Subcellular locations of proteins in human CFBE41o- bronchial epithelial cells expressing F508del-CFTR, vehicle-treated [1-402 of 2417]

CFBE41o- is a human bronchial epithelial cell line from a cystic fibrosis patient, here engineered to overexpress F508del-CFTR, the most common disease-causing form of the CFTR chloride channel, which misfolds and is retained inside the cell. These cells received only DMSO vehicle for 24 hours. They were then broken open and separated into fractions by successive centrifugation steps at increasing speed, and proteins were quantified in each fraction with isobaric tags. Each protein was assigned to a compartment by a machine-learning classifier trained on known organelle markers.

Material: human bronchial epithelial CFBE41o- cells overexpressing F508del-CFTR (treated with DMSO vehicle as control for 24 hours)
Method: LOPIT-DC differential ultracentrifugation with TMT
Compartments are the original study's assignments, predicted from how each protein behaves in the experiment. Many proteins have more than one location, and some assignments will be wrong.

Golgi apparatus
gene name	protein	note
B4GALT1	Beta-1,4-galactosyltransferase 1	
BET1L	BET1-like protein	
CANT1	Soluble calcium-activated nucleotidase 1	
CHST14	Carbohydrate sulfotransferase 14	
CUX1	Protein CASP	
FAM20B	Glycosaminoglycan xylosylkinase	
FAM3A	Protein FAM3A	UniProt's location: secreted
FAM3C	Protein FAM3C	UniProt's location: secreted and cytoplasmic vesicle
FIS1	Mitochondrial fission 1 protein	UniProt's location: mitochondrion and peroxisome
FUT8	Alpha-(1,6)-fucosyltransferase	
GALNT2	Polypeptide N-acetylgalactosaminyltransferase 2	
GALNT3	Polypeptide N-acetylgalactosaminyltransferase 3	
GALNT7	N-acetylgalactosaminyltransferase 7	
GCC2	GRIP and coiled-coil domain-containing protein 2	
GDAP2	Ganglioside-induced differentiation-associated protein 2	
GLG1	Golgi apparatus protein 1	
GOLGA1	Golgin subfamily A member 1	
GOLGA2	Golgin subfamily A member 2	
GOLGA5	Golgin subfamily A member 5	
GOLGB1	Golgin subfamily B member 1	
GOLIM4	Golgi integral membrane protein 4	
GOLM1	Golgi membrane protein 1	
GOLPH3	Golgi phosphoprotein 3	
GOLPH3L	Golgi phosphoprotein 3-like	
GOSR1	Golgi SNAP receptor complex member 1	
GPR107	G protein-coupled receptor 107	
HS2ST1	Heparan sulfate 2-O-sulfotransferase 1	
MAN1A2	Mannosyl-oligosaccharide 1,2-alpha-mannosidase IB	
MAN1B1	Endoplasmic reticulum mannosyl-oligosaccharide 1,2-alpha-mannosidase	UniProt's location: endoplasmic reticulum
MAN2A1	Alpha-mannosidase 2	
MGAT1	Alpha-1,3-mannosyl-glycoprotein 2-beta-N-acetylglucosaminyltransferase	
MGAT2	Alpha-1,6-mannosyl-glycoprotein 2-beta-N-acetylglucosaminyltransferase	
MON1B	Vacuolar fusion protein MON1 homolog B	
QSOX2	Sulfhydryl oxidase 2	
RAB1B	Ras-related protein Rab-1B	UniProt's location: cytoplasm and membrane
RMC1	Regulator of MON1-CCZ1	
SLC38A10	Solute carrier family 38 member 10	
TM9SF2	Transmembrane 9 superfamily member 2	
TM9SF3	Transmembrane 9 superfamily member 3	
TM9SF4	Transmembrane 9 superfamily member	
TMEM115	Transmembrane protein 115	
TMEM165	Putative divalent cation/proton antiporter TMEM165	
TMEM87A	Transmembrane protein 87A	
TMF1	TATA element modulatory factor	
UXS1	UDP-glucuronic acid decarboxylase 1	
YIPF3	Protein YIPF3	
ZDHHC13	Palmitoyltransferase ZDHHC13	
ZDHHC17	Palmitoyltransferase ZDHHC17	

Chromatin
gene	protein	note
ADNP	Activity-dependent neuroprotector homeobox protein	
AFDN	Afadin	
AHCTF1	Protein ELYS	
ANK3	Ankyrin-3	UniProt's location: cytoplasm and cytoskeleton
AP2A1	AP-2 complex subunit alpha-1	UniProt's location: cell membrane and membrane
AP2A2	AP-2 complex subunit alpha-2	UniProt's location: cell membrane and membrane
AP2M1	AP-2 complex subunit mu	UniProt's location: cell membrane and membrane
AP2S1	AP complex subunit sigma	
ARID1A	AT-rich interactive domain-containing protein 1A	
ASH2L	Set1/Ash2 histone methyltransferase complex subunit ASH2	
ATAD2	ATPase family AAA domain-containing protein 2	
BAZ1B	Tyrosine-protein kinase BAZ1B	
BOD1L1	Biorientation of chromosomes in cell division protein 1-like 1	
BRD3	Bromodomain-containing protein 3	
CAVIN1	Caveolae-associated protein 1	
CAVIN3	Caveolae-associated protein 3	UniProt's location: cytoplasm and membrane
CBX5	Chromobox protein homolog 5	
CGN	Cingulin	UniProt's location: cell junction and tight junction
CHD4	Chromodomain-helicase-DNA-binding protein 4	
CORO1B	Coronin-1B	UniProt's location: cytoplasm and cytoskeleton
CORO1C	Coronin-1C	UniProt's location: cell membrane and cell projection
DEK	Protein DEK	
DIDO1	Death-inducer obliterator 1	
DMAP1	DNA methyltransferase 1-associated protein 1	
DNMT1	DNA (cytosine-5)-methyltransferase 1	
DNTTIP1	Deoxynucleotidyltransferase terminal-interacting protein 1	
DPF2	Double PHD fingers 2	
FLNA	Filamin-A	UniProt's location: cytoplasm and cell cortex
GATAD2A	Transcriptional repressor p66-alpha	
GATAD2B	Transcriptional repressor p66-beta	
GRHL2	Grainyhead-like protein 2 homolog	
GTF2I	General transcription factor II-I	
GTF3C1	General transcription factor 3C polypeptide 1	
GTF3C3	General transcription factor 3C polypeptide 3	
H1-0	Histone H1.0	
H1-4	Histone H1.4	
H1-5	Histone H1.5	
H2AC20	Histone H2A type 2-C	
H2AZ2	Histone H2A.V	
H2BC18	Histone H2B type 2-F	
H2BC21	Histone H2B type 2-E	
H3-3A	Histone H3.3	
H4C1	Histone H4	
HDAC1	Histone deacetylase 1	
HDAC2	Histone deacetylase 2	
HMGA1	High mobility group protein HMG-I/HMG-Y	
HMGB1	High mobility group protein B1	
HMGB2	High mobility group protein B2	
HMGB3	High mobility group protein B3	
HMGN1	Non-histone chromosomal protein HMG-14	
HMGN2	Non-histone chromosomal protein HMG-17	
HP1BP3	Heterochromatin protein 1-binding protein 3	
KIF23	Kinesin-like protein KIF23	
KIF4A	Chromosome-associated kinesin KIF4A	
KRT18	Keratin, type I cytoskeletal 18	
KRT19	Keratin, type I cytoskeletal 19	
KRT7	Keratin, type II cytoskeletal 7	UniProt's location: cytoplasm
KRT8	Keratin, type II cytoskeletal 8	
LIMA1	LIM domain and actin-binding protein 1	UniProt's location: cytoplasm and cell junction
LMNA	Prelamin-A/C	
LMNB1	Lamin-B1	
LMNB2	Lamin-B2	
LMO7	LIM domain only protein 7	
MACROH2A1	Core histone macro-H2A.1	
MKI67	Proliferation marker protein Ki-67	
MSH2	DNA mismatch repair protein Msh2	
MSH6	DNA mismatch repair protein Msh6	
MTA1	Metastasis associated 1	
MTA2	Metastasis-associated protein MTA2	
NACC1	Nucleus accumbens-associated protein 1	
NUMA1	Nuclear mitotic apparatus protein 1	
NUP107	Nuclear pore complex protein Nup107	
NUP133	Nuclear pore complex protein Nup133	
NUP153	Nuclear pore complex protein Nup153	
NUP205	Nuclear pore complex protein Nup205	
NUP35	Nucleoporin NUP35	
NUP85	Nuclear pore complex protein Nup85	
NUP98	Nuclear pore complex protein Nup98-Nup96	
ORC3	Origin recognition complex subunit 3	
PARP1	Poly [ADP-ribose] polymerase 1	
PDS5B	Sister chromatid cohesion protein PDS5 homolog B	
PKP2	Plakophilin-2	
PLEKHA6	Pleckstrin homology domain containing A6	
POGZ	Pogo transposable element with ZNF domain	
PPIE	Peptidyl-prolyl cis-trans isomerase E	
PPL	Periplakin	
PSIP1	PC4 and SFRS1-interacting protein	
RAD21	Double-strand-break repair protein rad21 homolog	
RANBP2	E3 SUMO-protein ligase RanBP2	
RANBP6	Ran-binding protein 6	
RBBP4	Histone-binding protein RBBP4	
RBBP5	Retinoblastoma-binding protein 5	
RCC1	Regulator of chromosome condensation	
RFC1	Replication factor C subunit 1	
RIF1	Telomere-associated protein RIF1	
SIN3A	Paired amphipathic helix protein Sin3a	
SMARCA4	SWI/SNF-related matrix-associated actin-dependent regulator of chromatin subfamily A member 4	
SMARCA5	SWI/SNF-related matrix-associated actin-dependent regulator of chromatin subfamily A member 5	
SMARCC1	SWI/SNF complex subunit SMARCC1	
SMARCC2	SWI/SNF complex subunit SMARCC2	
SMARCD2	SWI/SNF-related matrix-associated actin-dependent regulator of chromatin subfamily D member 2	
SMARCE1	SWI/SNF-related matrix-associated actin-dependent regulator of chromatin subfamily E member 1	
SMC1A	Structural maintenance of chromosomes protein 1A	
SMC3	Structural maintenance of chromosomes protein 3	
SMCHD1	Structural maintenance of chromosomes flexible hinge domain-containing protein 1	
SPTAN1	Spectrin alpha chain, non-erythrocytic 1	UniProt's location: cytoplasm and cytoskeleton
SPTBN1	Spectrin beta chain, non-erythrocytic 1	UniProt's location: cytoplasm and cytoskeleton
SPTBN2	Spectrin beta chain, non-erythrocytic 2	UniProt's location: cytoplasm and cytoskeleton
STAG2	Cohesin subunit SA-2	
SUZ12	Polycomb protein SUZ12	
TOP1	DNA topoisomerase 1	
TOP2A	DNA topoisomerase 2-alpha	
TOP2B	DNA topoisomerase 2-beta	
TPR	Nucleoprotein TPR	
TRRAP	Transformation/transcription domain associated protein	
UBP1	Upstream-binding protein 1	
UBTF	Nucleolar transcription factor 1	
UHRF1	E3 ubiquitin-protein ligase UHRF1	
YY1	YY1 transcription factor	
ZNF185	Zinc finger protein 185	UniProt's location: cytoplasm and cytoskeleton
ZNF512B	Zinc finger protein 512B	
ZNF638	Zinc finger protein 638	

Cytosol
gene	name	note
AACS	Acetoacetyl-CoA synthetase	
AAGAB	Alpha- and gamma-adaptin-binding protein p34	
AAMDC	Mth938 domain-containing protein	
AAMP	Angio-associated migratory cell protein	
AARS1	Alanine--tRNA ligase, cytoplasmic	
AARSD1	Alanyl-tRNA editing protein Aarsd1	
AASDHPPT	L-aminoadipate-semialdehyde dehydrogenase-phosphopantetheinyl transferase	
ACAT2	Acetyl-CoA acetyltransferase, cytosolic	
ACBD3	Golgi resident protein GCP60	UniProt's location: Golgi and mitochondrion
ACBD6	Acyl-CoA-binding domain-containing protein 6	
ACO1	Cytoplasmic aconitate hydratase	
ADH5	Alcohol dehydrogenase class-3	
ADI1	Acireductone dioxygenase	
ADK	Adenosine kinase	
ADSS2	Adenylosuccinate synthetase isozyme 2	
AHCY	Adenosylhomocysteinase	
AHSA1	Activator of 90 kDa heat shock protein ATPase homolog 1	
AIP	AH receptor-interacting protein	
AK1	Adenylate kinase isoenzyme 1	
AKAP12	A-kinase anchor protein 12	
AKR1A1	Aldo-keto reductase family 1 member A1	
AKR7A2	Aflatoxin B1 aldehyde reductase member 2	
ALDH1A3	Retinaldehyde dehydrogenase 3	
ANKMY2	Ankyrin repeat and MYND domain-containing protein 2	UniProt's location: cell projection and cilium
ANKRD28	Serine/threonine-protein phosphatase 6 regulatory ankyrin repeat subunit A	
ANP32A	Acidic leucine-rich nuclear phosphoprotein 32 family member A	
ANP32B	Acidic leucine-rich nuclear phosphoprotein 32 family member B	
ANP32E	Acidic leucine-rich nuclear phosphoprotein 32 family member E	
ANXA1	Annexin A1	
ANXA3	Annexin A3	
ANXA4	Annexin A4	UniProt's location: zymogen granule membrane
ANXA5	Annexin A5	
ANXA6	Annexin A6	
ANXA7	Annexin A7	
ANXA8	Annexin A8	
ANXA8L1	Annexin A8-like protein 1	
APBB1	Amyloid beta precursor protein binding family B member 1	
APEH	Acylamino-acid-releasing enzyme	
APPL1	DCC-interacting protein 13-alpha	
APRT	Adenine phosphoribosyltransferase	
ARCN1	Coatomer subunit delta	
ARHGAP1	Rho GTPase-activating protein 1	
ARHGDIA	Rho GDP-dissociation inhibitor 1	
ARHGDIB	Rho GDP-dissociation inhibitor 2	
ARIH2	E3 ubiquitin-protein ligase ARIH2	
ARK2N	Protein ARK2N	UniProt's location: nucleus
ARL3	ADP-ribosylation factor-like protein 3	
ARMC6	Armadillo repeat-containing protein 6	
ARMC9	LisH domain-containing protein ARMC9	
ASL	Argininosuccinate lyase	
ASMTL	Probable bifunctional dTTP/UTP pyrophosphatase/methyltransferase protein	
ASNS	Asparagine synthetase [glutamine-hydrolyzing]	
ASPSCR1	Tether containing UBX domain for GLUT4	
ATG3	Ubiquitin-like-conjugating enzyme ATG3	
ATG4B	Cysteine protease ATG4B	
ATG7	Ubiquitin-like modifier-activating enzyme ATG7	
ATIC	Bifunctional purine biosynthesis protein ATIC	
ATOX1	Copper transport protein ATOX1	
ATXN10	Ataxin-10	
ATXN3	ubiquitinyl hydrolase 1	
BABAM1	BRISC and BRCA1-A complex member 1	
BCAR1	Breast cancer anti-estrogen resistance protein 1	
BCAT1	Branched-chain-amino-acid aminotransferase, cytosolic	
BCCIP	BRCA2 and CDKN1A-interacting protein	
BID	BH3-interacting domain death agonist	
BLMH	Bleomycin hydrolase	
BLVRB	Flavin reductase (NADPH)	
BOLA2	BolA-like protein 2	
BPNT1	3'(2'),5'-bisphosphate nucleotidase 1	
BRAT1	Integrator complex assembly factor BRAT1	
BROX	BRO1 domain-containing protein BROX	UniProt's location: nucleus
C5orf22	UPF0489 protein C5orf22	
CA2	Carbonic anhydrase 2	
CALB2	Calretinin	UniProt's location: synapse and cell projection
CAP1	Adenylyl cyclase-associated protein 1	UniProt's location: cell membrane
CAP2	Adenylyl cyclase-associated protein 2	UniProt's location: cell membrane
CAPG	Macrophage-capping protein	
CAPN1	Calpain-1 catalytic subunit	
CAPN2	Calpain-2 catalytic subunit	
CAPNS1	Calpain small subunit 1	
CARHSP1	Calcium-regulated heat-stable protein 1	
CARM1	Histone-arginine methyltransferase CARM1	
CARS1	Cysteine--tRNA ligase, cytoplasmic	
CASP3	Caspase-3	
CASP6	Caspase-6	
CASP8	Caspase-8	
CBFB	Core-binding factor subunit beta	UniProt's location: nucleus
CBR1	Carbonyl reductase [NADPH] 1	
CBX1	Chromobox 1	
CBX3	Chromobox protein homolog 3	UniProt's location: nucleus
CDC37	Hsp90 co-chaperone Cdc37	
CDK4	Cyclin-dependent kinase 4	
CDK6	Cyclin-dependent kinase 6	
CDKN2A	Cyclin-dependent kinase inhibitor 2A	
CERT1	Ceramide transfer protein	
CFDP1	Craniofacial development protein 1	UniProt's location: chromosome and centromere
CHAC2	Glutathione-specific gamma-glutamylcyclotransferase 2	
CHM	Rab proteins geranylgeranyltransferase component A 1	
CHMP5	Charged multivesicular body protein 5	
CHMP7	Charged multivesicular body protein 7	
CHORDC1	Cysteine and histidine-rich domain-containing protein 1	
CIAPIN1	Cytokine induced apoptosis inhibitor 1	
CKB	Creatine kinase B-type	
CLIC1	Chloride intracellular channel protein 1	
CLIC3	Chloride intracellular channel protein 3	
CLNS1A	Methylosome subunit pICln	
CMPK1	UMP-CMP kinase	
CNDP2	Cytosolic non-specific dipeptidase	
COPB1	Coatomer subunit beta	
COPG1	Coatomer subunit gamma-1	
COPG2	Coatomer subunit gamma-2	
COPS3	COP9 signalosome complex subunit 3	
COPS7B	COP9 signalosome complex subunit 7b	
COPZ1	Coatomer subunit zeta-1	
CPNE1	Copine-1	
CPNE2	Copine-2	
CPNE3	Copine-3	
CPPED1	Serine/threonine-protein phosphatase CPPED1	
CRABP2	Cellular retinoic acid-binding protein 2	
CRK	Adapter molecule crk	
CRLF3	Cytokine receptor-like factor 3	
CSE1L	Exportin-2	
CTPS1	CTP synthase 1	
CUTA	Protein CutA	
CWC15	Spliceosome-associated protein CWC15 homolog	UniProt's location: nucleus
CYRIB	CYFIP-related Rac1 interactor B	UniProt's location: membrane and mitochondrion
CZIB	CXXC motif containing zinc binding protein	
DCK	Deoxycytidine kinase	UniProt's location: nucleus
DCPS	m7GpppX diphosphatase	
DCTPP1	dCTP pyrophosphatase 1	
DDAH2	Putative hydrolase DDAH2	
DDB1	DNA damage-binding protein 1	
DDI2	Protein DDI1 homolog 2	
DFFA	DNA fragmentation factor subunit alpha	
DHFR	Dihydrofolate reductase	
DHPS	Deoxyhypusine synthase	
DOHH	Deoxyhypusine hydroxylase	
DPYSL2	Dihydropyrimidinase-related protein 2	
DR1	Protein Dr1	UniProt's location: nucleus
DRAP1	Dr1-associated corepressor	
DUS3L	tRNA-dihydrouridine(47) synthase [NAD(P)(+)]-like	
DUSP3	Dual specificity protein phosphatase 3	
DUT	Deoxyuridine 5'-triphosphate nucleotidohydrolase, mitochondrial	UniProt's location: nucleus and mitochondrion
EML2	Echinoderm microtubule-associated protein-like 2	
ENO1	Alpha-enolase	
ENO2	Gamma-enolase	
ENOPH1	Enolase-phosphatase E1	
EPPK1	Epiplakin	
ESD	S-formylglutathione hydrolase	
FAF1	FAS-associated factor 1	UniProt's location: nucleus
FAIM	Fas apoptotic inhibitory molecule 1	
FAM169A	Family with sequence similarity 169 member A	
FASN	Fatty acid synthase	
FBLIM1	Filamin binding LIM protein 1	
FBXO22	F-box only protein 22	
FHIP2A	FHF complex subunit HOOK interacting protein 2A	
FKBP4	Peptidyl-prolyl cis-trans isomerase FKBP4	
FKBP5	Peptidyl-prolyl cis-trans isomerase FKBP5	
FNTA	Protein farnesyltransferase/geranylgeranyltransferase type-1 subunit alpha	
G6PD	Glucose-6-phosphate 1-dehydrogenase	
GALE	UDP-glucose 4-epimerase	
GALK1	Galactokinase	
GALT	Galactose-1-phosphate uridylyltransferase	
GAPVD1	GTPase-activating protein and VPS9 domain-containing protein 1	UniProt's location: membrane and endosome
GARS1	Glycine--tRNA ligase	
GART	Trifunctional purine biosynthetic protein adenosine-3	
GBE1	1,4-alpha-glucan-branching enzyme	
GCLC	Glutamate--cysteine ligase catalytic subunit	
GCLM	Glutamate--cysteine ligase regulatory subunit	
GDI1	Rab GDP dissociation inhibitor alpha	
GDI2	Rab GDP dissociation inhibitor beta	
GFUS	GDP-L-fucose synthase	
GGCT	Gamma-glutamylcyclotransferase	
GINS1	DNA replication complex GINS protein PSF1	UniProt's location: nucleus and chromosome
GINS2	DNA replication complex GINS protein PSF2	UniProt's location: nucleus and chromosome
GINS3	DNA replication complex GINS protein PSF3	UniProt's location: nucleus and chromosome
GINS4	DNA replication complex GINS protein SLD5	
GLMN	Glomulin	
GLO1	Lactoylglutathione lyase	
GLOD4	Glyoxalase domain-containing protein 4	UniProt's location: mitochondrion
GLRX3	Glutaredoxin-3	
GMDS	GDP-mannose 4,6 dehydratase	
GMFB	Glia maturation factor beta	
GMPPB	Mannose-1-phosphate guanylyltransferase catalytic subunit beta	
GMPS	GMP synthase [glutamine-hydrolyzing]	
GNE	Bifunctional UDP-N-acetylglucosamine 2-epimerase/N-acetylmannosamine kinase	
GNPDA1	Glucosamine-6-phosphate deaminase 1	
GOT1	Aspartate aminotransferase, cytoplasmic	
GPHN	Gephyrin	
GPS1	COP9 signalosome complex subunit 1	
GSDMD	Gasdermin-D	
GSDME	Gasdermin-E	
GSN	Gelsolin	
GSS	Glutathione synthetase	
GSTM3	Glutathione S-transferase Mu 3	
GSTO1	Glutathione S-transferase omega-1	
GSTP1	Glutathione S-transferase P	
GTF2A1	Transcription initiation factor IIA subunit 1	UniProt's location: nucleus
HARS1	Histidine--tRNA ligase, cytoplasmic	
HAT1	Histone acetyltransferase type B catalytic subunit	
HDGF	Hepatoma-derived growth factor	
HDGFL2	Hepatoma-derived growth factor-related protein 2	
HECTD1	E3 ubiquitin-protein ligase HECTD1	
HERC4	Probable E3 ubiquitin-protein ligase HERC4	
HGH1	Protein HGH1 homolog	
HIF1AN	Hypoxia-inducible factor 1-alpha inhibitor	
HIRIP3	HIRA-interacting protein 3	UniProt's location: nucleus
HMBS	hydroxymethylbilane synthase	
HMGCS1	Hydroxymethylglutaryl-CoA synthase, cytoplasmic	
HPRT1	Hypoxanthine-guanine phosphoribosyltransferase	
HSP90AA1	Heat shock protein HSP 90-alpha	
HSP90AB1	Heat shock protein HSP 90-beta	
HSPA1B	Heat shock protein family A (Hsp70) member 1B	
HSPA4	Heat shock 70 kDa protein 4	
HSPA4L	Heat shock 70 kDa protein 4L	
HSPB1	Heat shock protein beta-1	
HSPBP1	Hsp70-binding protein 1	
HSPH1	Heat shock protein 105 kDa	
HUWE1	E3 ubiquitin-protein ligase HUWE1	
IAH1	Isoamyl acetate-hydrolyzing esterase 1 homolog	
IDE	Insulin-degrading enzyme	
IDH1	Isocitrate dehydrogenase [NADP] cytoplasmic	
IDI1	Isopentenyl-diphosphate Delta-isomerase 1	UniProt's location: peroxisome
IFIT3	Interferon-induced protein with tetratricopeptide repeats 3	
INPP1	Inositol polyphosphate 1-phosphatase	
IPO11	Importin-11	
IPO4	Importin-4	
IPO5	Importin-5	
IPO7	Importin-7	
IPO8	Importin-8	
IPO9	Importin-9	
IRGQ	Immunity-related GTPase family Q protein	

Most assignments match textbook locations, such as glycosyltransferases in the Golgi, cathepsin D and glycosidases in lysosomes, and 20S and 19S subunits in the proteasome class. A few calls are less likely to be correct because differential centrifugation separates organelles imperfectly. For example, deoxyribose-phosphate aldolase and an RNA polymerase III subunit were placed with the proteasome.